Protein content of human AsPC-1 pancreatic cancer cells (rows 1–278 of 6693)

AsPC-1 is a KRAS-mutant human pancreatic ductal adenocarcinoma cell line. Whole-cell lysates were pooled from cultures exposed to vehicle (DMSO) or to SCH772984, a selective ERK1/2 inhibitor that blocks the last kinase step of the RAF-MEK-ERK pathway, for 1 h or 24 h. This list therefore shows the overall protein make-up of the line rather than any drug effect.

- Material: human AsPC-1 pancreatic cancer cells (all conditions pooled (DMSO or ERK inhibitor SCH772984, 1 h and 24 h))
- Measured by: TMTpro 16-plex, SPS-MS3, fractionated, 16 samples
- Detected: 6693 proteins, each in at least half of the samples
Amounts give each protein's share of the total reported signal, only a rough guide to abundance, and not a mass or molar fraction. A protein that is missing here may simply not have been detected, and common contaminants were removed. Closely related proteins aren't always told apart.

{"gene": "KRT8", "description": "Keratin, type II cytoskeletal 8", "amount (%)": 2}
{"gene": "ACTB", "description": "Actin, cytoplasmic 1", "amount (%)": 1.8}
{"gene": "GAPDH", "description": "Glyceraldehyde-3-phosphate dehydrogenase", "amount (%)": 1.4}
{"gene": "AHNAK", "description": "Neuroblast differentiation-associated protein AHNAK", "amount (%)": 1.4}
{"gene": "KRT18", "description": "Keratin, type I cytoskeletal 18", "amount (%)": 1}
{"gene": "FLNB", "description": "Filamin-B", "amount (%)": 0.94}
{"gene": "EEF1A1/EEF1A1P5", "description": "Elongation factor 1-alpha 1", "amount (%)": 0.93}
{"gene": "PGK1", "description": "Phosphoglycerate kinase 1", "amount (%)": 0.84}
{"gene": "KRT19", "description": "Keratin, type I cytoskeletal 19", "amount (%)": 0.83}
{"gene": "VIM", "description": "Vimentin", "amount (%)": 0.83}
{"gene": "PKM", "description": "Pyruvate kinase PKM", "amount (%)": 0.8}
{"gene": "PLEC", "description": "Plectin", "amount (%)": 0.73}
{"gene": "HSPD1", "description": "60 kDa heat shock protein, mitochondrial", "amount (%)": 0.65}
{"gene": "HSP90AB1", "description": "Heat shock protein HSP 90-beta", "amount (%)": 0.62}
{"gene": "ENO1", "description": "Alpha-enolase", "amount (%)": 0.61}
{"gene": "MYH9", "description": "Myosin-9", "amount (%)": 0.58}
{"gene": "TUBA1C", "description": "Tubulin alpha-1C chain", "amount (%)": 0.57}
{"gene": "H2BC21/H2BC3/H2BC17/…", "description": "Histone H2B type 2-E", "amount (%)": 0.51}
{"gene": "PPIA", "description": "Peptidyl-prolyl cis-trans isomerase A", "amount (%)": 0.5}
{"gene": "PRDX1", "description": "Peroxiredoxin-1", "amount (%)": 0.48}
{"gene": "ACTN4", "description": "Alpha-actinin-4", "amount (%)": 0.47}
{"gene": "LMNA", "description": "Prelamin-A/C", "amount (%)": 0.47}
{"gene": "TUBB4B", "description": "Tubulin beta-4B chain", "amount (%)": 0.47}
{"gene": "YWHAZ", "description": "14-3-3 protein zeta/delta", "amount (%)": 0.47}
{"gene": "HSPA8", "description": "Heat shock cognate 71 kDa protein", "amount (%)": 0.43}
{"gene": "H2AX/H2AC1", "description": "Histone H2AX", "amount (%)": 0.41}
{"gene": "HSPA5", "description": "Endoplasmic reticulum chaperone BiP", "amount (%)": 0.39}
{"gene": "LDHA", "description": "L-lactate dehydrogenase A chain", "amount (%)": 0.38}
{"gene": "S100A11", "description": "Protein S100-A11", "amount (%)": 0.38}
{"gene": "S100A4", "description": "Protein S100-A4", "amount (%)": 0.38}
{"gene": "ANXA2/ANXA2P2", "description": "Annexin A2", "amount (%)": 0.36}
{"gene": "MVP", "description": "Major vault protein", "amount (%)": 0.35}
{"gene": "CFL1", "description": "Cofilin-1", "amount (%)": 0.34}
{"gene": "EEF2", "description": "Elongation factor 2", "amount (%)": 0.33}
{"gene": "PFN1", "description": "Profilin-1", "amount (%)": 0.32}
{"gene": "SPTAN1", "description": "Spectrin alpha chain, non-erythrocytic 1", "amount (%)": 0.31}
{"gene": "NPM1", "description": "Nucleophosmin", "amount (%)": 0.3}
{"gene": "ALDOA", "description": "Fructose-bisphosphate aldolase A", "amount (%)": 0.28}
{"gene": "HSPA9", "description": "Stress-70 protein, mitochondrial", "amount (%)": 0.27}
{"gene": "DYNC1H1", "description": "Cytoplasmic dynein 1 heavy chain 1", "amount (%)": 0.27}
{"gene": "HSP90B1", "description": "Endoplasmin", "amount (%)": 0.27}
{"gene": "PRKDC", "description": "DNA-dependent protein kinase catalytic subunit", "amount (%)": 0.27}
{"gene": "HSP90AA1", "description": "Heat shock protein HSP 90-alpha", "amount (%)": 0.26}
{"gene": "TPI1", "description": "Triosephosphate isomerase", "amount (%)": 0.25}
{"gene": "PYGB", "description": "Glycogen phosphorylase, brain form", "amount (%)": 0.25}
{"gene": "MYOF", "description": "Myoferlin", "amount (%)": 0.25}
{"gene": "FLNA", "description": "Filamin-A", "amount (%)": 0.25}
{"gene": "CLTC", "description": "Clathrin heavy chain 1", "amount (%)": 0.24}
{"gene": "MDH2", "description": "Malate dehydrogenase, mitochondrial", "amount (%)": 0.24}
{"gene": "CLIC1", "description": "Chloride intracellular channel protein 1", "amount (%)": 0.23}
{"gene": "LRPPRC", "description": "Leucine-rich PPR motif-containing protein, mitochondrial", "amount (%)": 0.23}
{"gene": "EEF1B2", "description": "Elongation factor 1-beta", "amount (%)": 0.22}
{"gene": "VCP", "description": "Transitional endoplasmic reticulum ATPase", "amount (%)": 0.22}
{"gene": "SERBP1", "description": "SERPINE1 mRNA-binding protein 1", "amount (%)": 0.22}
{"gene": "ATP5F1B", "description": "ATP synthase F(1) complex subunit beta, mitochondrial", "amount (%)": 0.21}
{"gene": "TLN1", "description": "Talin-1", "amount (%)": 0.2}
{"gene": "S100A6", "description": "Protein S100-A6", "amount (%)": 0.2}
{"gene": "TGM2", "description": "Protein-glutamine gamma-glutamyltransferase 2", "amount (%)": 0.19}
{"gene": "RPS27A", "description": "Ubiquitin-ribosomal protein eS31 fusion protein", "amount (%)": 0.19}
{"gene": "UBA1", "description": "Ubiquitin-like modifier-activating enzyme 1", "amount (%)": 0.19}
{"gene": "SPTBN1", "description": "Spectrin beta chain, non-erythrocytic 1", "amount (%)": 0.19}
{"gene": "MSN", "description": "Moesin", "amount (%)": 0.19}
{"gene": "TUFM", "description": "Elongation factor Tu, mitochondrial", "amount (%)": 0.19}
{"gene": "H4C1", "description": "Histone H4", "amount (%)": 0.18}
{"gene": "EZR", "description": "Ezrin", "amount (%)": 0.18}
{"gene": "NCL", "description": "Nucleolin", "amount (%)": 0.18}
{"gene": "GARS1", "description": "Glycine--tRNA ligase", "amount (%)": 0.18}
{"gene": "PRDX5", "description": "Peroxiredoxin-5, mitochondrial", "amount (%)": 0.17}
{"gene": "ANXA4", "description": "Annexin A4", "amount (%)": 0.17}
{"gene": "IQGAP1", "description": "Ras GTPase-activating-like protein IQGAP1", "amount (%)": 0.17}
{"gene": "RPLP0/RPLP0P6", "description": "Large ribosomal subunit protein uL10", "amount (%)": 0.17}
{"gene": "YWHAE", "description": "14-3-3 protein epsilon", "amount (%)": 0.17}
{"gene": "HNRNPK", "description": "Heterogeneous nuclear ribonucleoprotein K", "amount (%)": 0.17}
{"gene": "HNRNPU", "description": "Heterogeneous nuclear ribonucleoprotein U", "amount (%)": 0.17}
{"gene": "GDI2", "description": "Rab GDP dissociation inhibitor beta", "amount (%)": 0.17}
{"gene": "HSPA1B/HSPA1A", "description": "Heat shock 70 kDa protein 1B", "amount (%)": 0.17}
{"gene": "ALDH1A3", "description": "Retinaldehyde dehydrogenase 3", "amount (%)": 0.17}
{"gene": "XRCC5", "description": "X-ray repair cross-complementing protein 5", "amount (%)": 0.17}
{"gene": "STIP1", "description": "Stress-induced-phosphoprotein 1", "amount (%)": 0.16}
{"gene": "GCN1", "description": "Stalled ribosome sensor GCN1", "amount (%)": 0.16}
{"gene": "EPRS1", "description": "Bifunctional glutamate/proline--tRNA ligase", "amount (%)": 0.16}
{"gene": "TKT", "description": "Transketolase", "amount (%)": 0.16}
{"gene": "SLC25A6", "description": "ADP/ATP translocase 3", "amount (%)": 0.15}
{"gene": "ATIC", "description": "Bifunctional purine biosynthesis protein ATIC", "amount (%)": 0.15}
{"gene": "XRCC6", "description": "X-ray repair cross-complementing protein 6", "amount (%)": 0.15}
{"gene": "HSPA4", "description": "Heat shock 70 kDa protein 4", "amount (%)": 0.15}
{"gene": "CALR", "description": "Calreticulin", "amount (%)": 0.15}
{"gene": "HNRNPM", "description": "Heterogeneous nuclear ribonucleoprotein M", "amount (%)": 0.15}
{"gene": "TALDO1", "description": "Transaldolase", "amount (%)": 0.15}
{"gene": "VCL", "description": "Vinculin", "amount (%)": 0.15}
{"gene": "ARF1", "description": "ADP-ribosylation factor 1", "amount (%)": 0.14}
{"gene": "HYOU1", "description": "Hypoxia up-regulated protein 1", "amount (%)": 0.14}
{"gene": "HSPB1", "description": "Heat shock protein beta-1", "amount (%)": 0.14}
{"gene": "CCT3", "description": "T-complex protein 1 subunit gamma", "amount (%)": 0.14}
{"gene": "PDIA4", "description": "Protein disulfide-isomerase A4", "amount (%)": 0.14}
{"gene": "H2AC14/H2AC12/H2AJ/…", "description": "Histone H2A type 1-J", "amount (%)": 0.14}
{"gene": "PDIA3", "description": "Protein disulfide-isomerase A3", "amount (%)": 0.14}
{"gene": "SOD1", "description": "Superoxide dismutase [Cu-Zn]", "amount (%)": 0.13}
{"gene": "HADHA", "description": "Trifunctional enzyme subunit alpha, mitochondrial", "amount (%)": 0.13}
{"gene": "ALDH2", "description": "Aldehyde dehydrogenase, mitochondrial", "amount (%)": 0.13}
{"gene": "HNRNPC", "description": "Heterogeneous nuclear ribonucleoproteins C1/C2", "amount (%)": 0.13}
{"gene": "HSPE1", "description": "10 kDa heat shock protein, mitochondrial", "amount (%)": 0.13}
{"gene": "RRBP1", "description": "Ribosome-binding protein 1", "amount (%)": 0.13}
{"gene": "TXNRD1", "description": "Thioredoxin reductase 1, cytoplasmic", "amount (%)": 0.13}
{"gene": "ANXA1", "description": "Annexin A1", "amount (%)": 0.13}
{"gene": "DPYSL2", "description": "Dihydropyrimidinase-related protein 2", "amount (%)": 0.13}
{"gene": "AKR1C3", "description": "Aldo-keto reductase family 1 member C3", "amount (%)": 0.13}
{"gene": "HMGA1", "description": "High mobility group protein HMG-I/HMG-Y", "amount (%)": 0.13}
{"gene": "PEBP1", "description": "Phosphatidylethanolamine-binding protein 1", "amount (%)": 0.12}
{"gene": "SFN", "description": "14-3-3 protein sigma", "amount (%)": 0.12}
{"gene": "NQO1", "description": "NAD(P)H dehydrogenase [quinone] 1", "amount (%)": 0.12}
{"gene": "HSPH1", "description": "Heat shock protein 105 kDa", "amount (%)": 0.12}
{"gene": "ATP5F1A", "description": "ATP synthase F(1) complex subunit alpha, mitochondrial", "amount (%)": 0.12}
{"gene": "PLS3", "description": "Plastin-3", "amount (%)": 0.12}
{"gene": "PABPC1/PABPC3", "description": "Polyadenylate-binding protein 1", "amount (%)": 0.12}
{"gene": "DHX9", "description": "ATP-dependent RNA helicase A", "amount (%)": 0.12}
{"gene": "ATP2A2", "description": "Sarcoplasmic/endoplasmic reticulum calcium ATPase 2", "amount (%)": 0.12}
{"gene": "EEF1D", "description": "Elongation factor 1-delta", "amount (%)": 0.12}
{"gene": "ACADVL", "description": "Very long-chain specific acyl-CoA dehydrogenase, mitochondrial", "amount (%)": 0.12}
{"gene": "TAGLN2", "description": "Transgelin-2", "amount (%)": 0.11}
{"gene": "PTGES3", "description": "Prostaglandin E synthase 3", "amount (%)": 0.11}
{"gene": "RPL18", "description": "Large ribosomal subunit protein eL18", "amount (%)": 0.11}
{"gene": "FASN", "description": "Fatty acid synthase", "amount (%)": 0.11}
{"gene": "RAB1B", "description": "Ras-related protein Rab-1B", "amount (%)": 0.11}
{"gene": "RPL10", "description": "Large ribosomal subunit protein uL16", "amount (%)": 0.11}
{"gene": "SERPINB1", "description": "Leukocyte elastase inhibitor", "amount (%)": 0.11}
{"gene": "RARS1", "description": "Arginine--tRNA ligase, cytoplasmic", "amount (%)": 0.11}
{"gene": "HDGF", "description": "Hepatoma-derived growth factor", "amount (%)": 0.11}
{"gene": "HNRNPR", "description": "Heterogeneous nuclear ribonucleoprotein R", "amount (%)": 0.11}
{"gene": "CCT8", "description": "T-complex protein 1 subunit theta", "amount (%)": 0.11}
{"gene": "CAPN1", "description": "Calpain-1 catalytic subunit", "amount (%)": 0.11}
{"gene": "MATR3", "description": "Matrin-3", "amount (%)": 0.11}
{"gene": "PA2G4", "description": "Proliferation-associated protein 2G4", "amount (%)": 0.11}
{"gene": "COPB1", "description": "Coatomer subunit beta", "amount (%)": 0.11}
{"gene": "SNRNP200", "description": "U5 small nuclear ribonucleoprotein 200 kDa helicase", "amount (%)": 0.11}
{"gene": "RACK1", "description": "Small ribosomal subunit protein RACK1", "amount (%)": 0.1}
{"gene": "EEF1G", "description": "Elongation factor 1-gamma", "amount (%)": 0.1}
{"gene": "PDCD6IP", "description": "Programmed cell death 6-interacting protein", "amount (%)": 0.1}
{"gene": "NACA", "description": "Nascent polypeptide-associated complex subunit alpha, muscle-specific form", "amount (%)": 0.1}
{"gene": "PRPF8", "description": "Pre-mRNA-processing-splicing factor 8", "amount (%)": 0.1}
{"gene": "RPL4", "description": "Large ribosomal subunit protein uL4", "amount (%)": 0.1}
{"gene": "DSP", "description": "Desmoplakin", "amount (%)": 0.1}
{"gene": "PLIN3", "description": "Perilipin-3", "amount (%)": 0.1}
{"gene": "P4HB", "description": "Protein disulfide-isomerase", "amount (%)": 0.1}
{"gene": "GSTP1", "description": "Glutathione S-transferase P", "amount (%)": 0.1}
{"gene": "VPS35", "description": "Vacuolar protein sorting-associated protein 35", "amount (%)": 0.099}
{"gene": "CANX", "description": "Calnexin", "amount (%)": 0.099}
{"gene": "TUBB", "description": "Tubulin beta chain", "amount (%)": 0.098}
{"gene": "IDH1", "description": "Isocitrate dehydrogenase [NADP] cytoplasmic", "amount (%)": 0.098}
{"gene": "FSCN1", "description": "Fascin", "amount (%)": 0.098}
{"gene": "PGAM1", "description": "Phosphoglycerate mutase 1", "amount (%)": 0.098}
{"gene": "COPA", "description": "Coatomer subunit alpha", "amount (%)": 0.097}
{"gene": "VDAC1", "description": "Non-selective voltage-gated ion channel VDAC1", "amount (%)": 0.097}
{"gene": "HNRNPD", "description": "Heterogeneous nuclear ribonucleoprotein D0", "amount (%)": 0.096}
{"gene": "CCT5", "description": "T-complex protein 1 subunit epsilon", "amount (%)": 0.096}
{"gene": "ILF3", "description": "Interleukin enhancer-binding factor 3", "amount (%)": 0.096}
{"gene": "H3C1/H3C15/H3-4", "description": "Histone H3.1", "amount (%)": 0.095}
{"gene": "CTTN", "description": "Src substrate cortactin", "amount (%)": 0.095}
{"gene": "ACLY", "description": "ATP-citrate synthase", "amount (%)": 0.094}
{"gene": "RPS2", "description": "Small ribosomal subunit protein uS5", "amount (%)": 0.094}
{"gene": "RPL7", "description": "Large ribosomal subunit protein uL30", "amount (%)": 0.093}
{"gene": "MYH14", "description": "Myosin-14", "amount (%)": 0.093}
{"gene": "RPL12", "description": "Large ribosomal subunit protein uL11", "amount (%)": 0.093}
{"gene": "RPLP2", "description": "Large ribosomal subunit protein P2", "amount (%)": 0.093}
{"gene": "MTHFD1", "description": "C-1-tetrahydrofolate synthase, cytoplasmic", "amount (%)": 0.093}
{"gene": "KTN1", "description": "Kinectin", "amount (%)": 0.092}
{"gene": "EIF3A", "description": "Eukaryotic translation initiation factor 3 subunit A", "amount (%)": 0.091}
{"gene": "HNRNPA2B1", "description": "Heterogeneous nuclear ribonucleoproteins A2/B1", "amount (%)": 0.091}
{"gene": "PFKP", "description": "ATP-dependent 6-phosphofructokinase, platelet type", "amount (%)": 0.091}
{"gene": "KIF5B", "description": "Kinesin-1 heavy chain", "amount (%)": 0.089}
{"gene": "AHNAK2", "description": "Protein AHNAK2", "amount (%)": 0.089}
{"gene": "TXN", "description": "Thioredoxin", "amount (%)": 0.089}
{"gene": "AARS1", "description": "Alanine--tRNA ligase, cytoplasmic", "amount (%)": 0.088}
{"gene": "COPG1", "description": "Coatomer subunit gamma-1", "amount (%)": 0.088}
{"gene": "VDAC2", "description": "Non-selective voltage-gated ion channel VDAC2", "amount (%)": 0.088}
{"gene": "EIF4A1", "description": "Eukaryotic initiation factor 4A-I", "amount (%)": 0.087}
{"gene": "KPNB1", "description": "Importin subunit beta-1", "amount (%)": 0.087}
{"gene": "PTMA", "description": "Prothymosin alpha", "amount (%)": 0.086}
{"gene": "HMGB1", "description": "High mobility group protein B1", "amount (%)": 0.086}
{"gene": "MYO1C", "description": "Unconventional myosin-Ic", "amount (%)": 0.086}
{"gene": "SND1", "description": "Staphylococcal nuclease domain-containing protein 1", "amount (%)": 0.085}
{"gene": "RPS8", "description": "Small ribosomal subunit protein eS8", "amount (%)": 0.085}
{"gene": "ANXA5", "description": "Annexin A5", "amount (%)": 0.085}
{"gene": "DST", "description": "Dystonin", "amount (%)": 0.084}
{"gene": "IMPDH2", "description": "Inosine-5'-monophosphate dehydrogenase 2", "amount (%)": 0.084}
{"gene": "PPP2R1A", "description": "Serine/threonine-protein phosphatase 2A 65 kDa regulatory subunit A alpha isoform", "amount (%)": 0.083}
{"gene": "RPS9", "description": "Small ribosomal subunit protein uS4", "amount (%)": 0.083}
{"gene": "SYNCRIP", "description": "Heterogeneous nuclear ribonucleoprotein Q", "amount (%)": 0.083}
{"gene": "CAP1", "description": "Adenylyl cyclase-associated protein 1", "amount (%)": 0.082}
{"gene": "UBR4", "description": "E3 ubiquitin-protein ligase UBR4", "amount (%)": 0.082}
{"gene": "LMNB2", "description": "Lamin-B2", "amount (%)": 0.082}
{"gene": "EGFR", "description": "Epidermal growth factor receptor", "amount (%)": 0.082}
{"gene": "RANBP2", "description": "E3 SUMO-protein ligase RanBP2", "amount (%)": 0.081}
{"gene": "RPS12", "description": "Small ribosomal subunit protein eS12", "amount (%)": 0.081}
{"gene": "RPSA/RPSA2", "description": "Small ribosomal subunit protein uS2", "amount (%)": 0.081}
{"gene": "PPIB", "description": "Peptidyl-prolyl cis-trans isomerase B", "amount (%)": 0.081}
{"gene": "LARS1", "description": "Leucine--tRNA ligase, cytoplasmic", "amount (%)": 0.08}
{"gene": "NUMA1", "description": "Nuclear mitotic apparatus protein 1", "amount (%)": 0.08}
{"gene": "ADH5", "description": "Alcohol dehydrogenase class-3", "amount (%)": 0.079}
{"gene": "NME1", "description": "Nucleoside diphosphate kinase A", "amount (%)": 0.079}
{"gene": "NONO", "description": "Non-POU domain-containing octamer-binding protein", "amount (%)": 0.078}
{"gene": "ATP1A1", "description": "Sodium/potassium-transporting ATPase subunit alpha-1", "amount (%)": 0.078}
{"gene": "CAND1", "description": "Cullin-associated NEDD8-dissociated protein 1", "amount (%)": 0.078}
{"gene": "ESD", "description": "S-formylglutathione hydrolase", "amount (%)": 0.078}
{"gene": "RTN4", "description": "Reticulon-4", "amount (%)": 0.078}
{"gene": "CCT4", "description": "T-complex protein 1 subunit delta", "amount (%)": 0.078}
{"gene": "CBR1", "description": "Carbonyl reductase [NADPH] 1", "amount (%)": 0.077}
{"gene": "CDC42", "description": "Cell division control protein 42 homolog", "amount (%)": 0.077}
{"gene": "GOT2", "description": "Aspartate aminotransferase, mitochondrial", "amount (%)": 0.077}
{"gene": "EIF5A/EIF5AL1", "description": "Eukaryotic translation initiation factor 5A-1", "amount (%)": 0.077}
{"gene": "HNRNPH1", "description": "Heterogeneous nuclear ribonucleoprotein H", "amount (%)": 0.077}
{"gene": "TNPO1", "description": "Transportin-1", "amount (%)": 0.077}
{"gene": "GTF2I", "description": "General transcription factor II-I", "amount (%)": 0.076}
{"gene": "IMMT", "description": "MICOS complex subunit MIC60", "amount (%)": 0.076}
{"gene": "TCP1", "description": "T-complex protein 1 subunit alpha", "amount (%)": 0.076}
{"gene": "RPS5", "description": "Small ribosomal subunit protein uS7", "amount (%)": 0.075}
{"gene": "HDLBP", "description": "Vigilin", "amount (%)": 0.075}
{"gene": "HNRNPL", "description": "Heterogeneous nuclear ribonucleoprotein L", "amount (%)": 0.075}
{"gene": "CDH17", "description": "Cadherin-17", "amount (%)": 0.075}
{"gene": "XPO1", "description": "Exportin-1", "amount (%)": 0.074}
{"gene": "PDIA6", "description": "Protein disulfide-isomerase A6", "amount (%)": 0.074}
{"gene": "H2BC4/H2BC14/H2BC15/…", "description": "Histone H2B type 1-C/E/F/G/I", "amount (%)": 0.073}
{"gene": "HNRNPDL", "description": "Heterogeneous nuclear ribonucleoprotein D-like", "amount (%)": 0.073}
{"gene": "ACTR3", "description": "Actin-related protein 3", "amount (%)": 0.073}
{"gene": "TMPO", "description": "Lamina-associated polypeptide 2, isoform alpha", "amount (%)": 0.073}
{"gene": "PGD", "description": "6-phosphogluconate dehydrogenase, decarboxylating", "amount (%)": 0.073}
{"gene": "CAST", "description": "Calpastatin", "amount (%)": 0.072}
{"gene": "CCT2", "description": "T-complex protein 1 subunit beta", "amount (%)": 0.072}
{"gene": "RPL31", "description": "Large ribosomal subunit protein eL31", "amount (%)": 0.071}
{"gene": "MAP4", "description": "Microtubule-associated protein 4", "amount (%)": 0.071}
{"gene": "AIFM1", "description": "Apoptosis-inducing factor 1, mitochondrial", "amount (%)": 0.071}
{"gene": "ITGB4", "description": "Integrin beta-4", "amount (%)": 0.07}
{"gene": "RPN1", "description": "Dolichyl-diphosphooligosaccharide--protein glycosyltransferase subunit 1", "amount (%)": 0.07}
{"gene": "PCBP1", "description": "Poly(rC)-binding protein 1", "amount (%)": 0.07}
{"gene": "NME2", "description": "Nucleoside diphosphate kinase B", "amount (%)": 0.069}
{"gene": "RPL30", "description": "Large ribosomal subunit protein eL30", "amount (%)": 0.069}
{"gene": "IARS1", "description": "Isoleucine--tRNA ligase, cytoplasmic", "amount (%)": 0.069}
{"gene": "PRDX6", "description": "Peroxiredoxin-6", "amount (%)": 0.069}
{"gene": "ITPR3", "description": "Inositol 1,4,5-trisphosphate-gated calcium channel ITPR3", "amount (%)": 0.069}
{"gene": "TJP2", "description": "Tight junction protein 2", "amount (%)": 0.069}
{"gene": "CCT6A", "description": "T-complex protein 1 subunit zeta", "amount (%)": 0.068}
{"gene": "WDR1", "description": "WD repeat-containing protein 1", "amount (%)": 0.068}
{"gene": "PPA1", "description": "Inorganic pyrophosphatase", "amount (%)": 0.068}
{"gene": "SLC25A5", "description": "ADP/ATP translocase 2", "amount (%)": 0.068}
{"gene": "TARS1", "description": "Threonine--tRNA ligase 1, cytoplasmic", "amount (%)": 0.067}
{"gene": "ITGB1", "description": "Integrin beta-1", "amount (%)": 0.067}
{"gene": "SSB", "description": "Lupus La protein", "amount (%)": 0.067}
{"gene": "SEPTIN9", "description": "Septin-9", "amount (%)": 0.067}
{"gene": "UGDH", "description": "UDP-glucose 6-dehydrogenase", "amount (%)": 0.067}
{"gene": "RPL23", "description": "Large ribosomal subunit protein uL14", "amount (%)": 0.067}
{"gene": "SF3B3", "description": "Splicing factor 3B subunit 3", "amount (%)": 0.067}
{"gene": "LIMA1", "description": "LIM domain and actin-binding protein 1", "amount (%)": 0.066}
{"gene": "RPS3", "description": "Small ribosomal subunit protein uS3", "amount (%)": 0.066}
{"gene": "EIF3C/EIF3CL", "description": "Eukaryotic translation initiation factor 3 subunit C", "amount (%)": 0.065}
{"gene": "SFPQ", "description": "Splicing factor, proline- and glutamine-rich", "amount (%)": 0.065}
{"gene": "GPI", "description": "Glucose-6-phosphate isomerase", "amount (%)": 0.065}
{"gene": "SUCLG2", "description": "Succinate--CoA ligase [GDP-forming] subunit beta, mitochondrial", "amount (%)": 0.064}
{"gene": "PSAP", "description": "Prosaposin", "amount (%)": 0.064}
{"gene": "PDLIM1", "description": "PDZ and LIM domain protein 1", "amount (%)": 0.064}
{"gene": "SERPINB5", "description": "Serpin B5", "amount (%)": 0.064}
{"gene": "POR", "description": "NADPH--cytochrome P450 reductase", "amount (%)": 0.063}
{"gene": "LTA4H", "description": "Leukotriene A-4 hydrolase", "amount (%)": 0.063}
{"gene": "EHD1", "description": "EH domain-containing protein 1", "amount (%)": 0.063}
{"gene": "GANAB", "description": "Neutral alpha-glucosidase AB", "amount (%)": 0.063}
{"gene": "TRAP1", "description": "Heat shock protein 75 kDa, mitochondrial", "amount (%)": 0.063}
{"gene": "LMNB1", "description": "Lamin-B1", "amount (%)": 0.062}
{"gene": "VIL1", "description": "Villin-1", "amount (%)": 0.062}
{"gene": "GSPT1", "description": "Eukaryotic peptide chain release factor GTP-binding subunit ERF3A", "amount (%)": 0.062}
{"gene": "VASP", "description": "Vasodilator-stimulated phosphoprotein", "amount (%)": 0.062}
{"gene": "LGALS3", "description": "Galectin-3", "amount (%)": 0.062}
{"gene": "MTDH", "description": "Protein LYRIC", "amount (%)": 0.062}
{"gene": "PSMD2", "description": "26S proteasome non-ATPase regulatory subunit 2", "amount (%)": 0.061}
{"gene": "PSMA6", "description": "Proteasome subunit alpha type-6", "amount (%)": 0.061}
{"gene": "RNPEP", "description": "Aminopeptidase B", "amount (%)": 0.061}
{"gene": "SLC25A3", "description": "Solute carrier family 25 member 3", "amount (%)": 0.061}
{"gene": "RPL3", "description": "Large ribosomal subunit protein uL3", "amount (%)": 0.061}
{"gene": "EIF4G1", "description": "Eukaryotic translation initiation factor 4 gamma 1", "amount (%)": 0.06}
{"gene": "MARCKS", "description": "Myristoylated alanine-rich C-kinase substrate", "amount (%)": 0.06}

Keratins 8, 18 and 19 sit near the top alongside actin and glycolytic enzymes, consistent with a ductal epithelial origin, and vimentin is also abundant. The epithelial membrane mucin MUC13 is detected further down.